Title: Primary metabolites in serum from human patients with multisystem trauma

Serum was collected within 72 hours of hospital admission from adults with multiple traumatic injuries (injury severity score above 15). It was profiled by untargeted gas chromatography–time-of-flight mass spectrometry after derivatization, which covers sugars, amino acids, organic and fatty acids and related small molecules. The patients had received clinical care, including antibiotics and blood components, before sampling.

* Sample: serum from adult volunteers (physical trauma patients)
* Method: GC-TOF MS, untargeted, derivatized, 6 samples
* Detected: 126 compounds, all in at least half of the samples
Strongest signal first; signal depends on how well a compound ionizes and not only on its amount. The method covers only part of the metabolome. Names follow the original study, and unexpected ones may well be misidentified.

* Urea
* Glucose
* Lactic acid
* Stearic acid
* Valine
* Alanine
* Cholesterol
* Pyroglutamic acid
* Leucine
* 2-Hydroxybutyric acid
* Isoleucine
* Lysine
* Tyrosine
* Mannitol
* 3-Hydroxybutyric acid
* Mannose
* Proline
* Phenylalanine
* Glycerol
* Serine
* Ornithine
* Tryptophan
* Palmitic acid
* Glycine
* Glutamine
* Pelargonic acid
* Uric acid
* N-Methylalanine
* 2-Ketoisocaproic acid
* Threonine
* Citric acid
* Glutamic acid
* myo-Inositol
* Ethanolamine
* Oleic acid
* Phosphate
* Lauric acid
* Histidine
* trans-4-Hydroxyproline
* Methionine
* Glyceric acid
* Pyruvic acid
* Linoleic acid
* Hexuronic acid
* Arachidonic acid
* Aspartic acid
* Heptadecanoic acid
* Creatinine
* Asparagine
* 2-Hydroxyvaleric acid
* alpha-Tocopherol
* Erythritol
* Methionine sulfoxide
* Parabanic acid
* Arachidic acid
* Acetaminophen
* Myristic acid
* Ibuprofen
* Aminomalonic acid
* MG 18:1
* Fumaric acid
* Lyxitol
* Citrulline
* Maltose
* Succinic acid
* Digitoxose
* Indole-3-acetic acid
* Behenic acid
* Ribose
* Pseudouridine
* Indole-3-lactic acid
* Threonic acid
* UDP-glucuronic acid
* Isothreonic acid
* 3-Aminoisobutyric acid
* Glycolic acid
* Capric acid
* Shikimic acid
* Palmitoleic acid
* Adipic acid
* Montanic acid
* Taurine
* Cystine
* Gamma-tocopherol
* Gluconic acid lactone
* Xylitol
* N-Acetylglutamic acid
* Lignoceric acid
* Pyrrole-2-carboxylic acid
* Hexitol
* beta-Alanine
* Citramalic acid
* Dodecanol
* Ribitol
* Uridine
* 2-Oxoglutaric acid
* MG 16:0
* Cellobiose
* Trehalose
* Hypoxanthine
* Malic acid
* Pipecolic acid
* Docosahexaenoic acid
* Naproxen
* Squalene
* Gluconic acid
* Threitol
* 5-Methoxytryptamine
* Xylulose
* 2,3-Dihydroxybutanoic acid
* 2-Hydroxyglutaric acid
* N-Acetylhexosamine
* Levoglucosan
* Piperidone
* Fucose
* Hippuric acid
* Glycerol 3-galactoside
* MG 18:0
* Glycerol 3-phosphate
* Sucrose
* Ribonic acid
* N-Acetylmannosamine
* Salicylic acid
* Gondoic acid
* N-Acetylglycine
* Inosine

Glucose is about as prominent as urea, in keeping with the stress hyperglycaemia that often follows major injury. Mannitol ranks unusually high. It is given therapeutically as an osmotic agent after trauma, so its level likely reflects treatment rather than endogenous metabolism.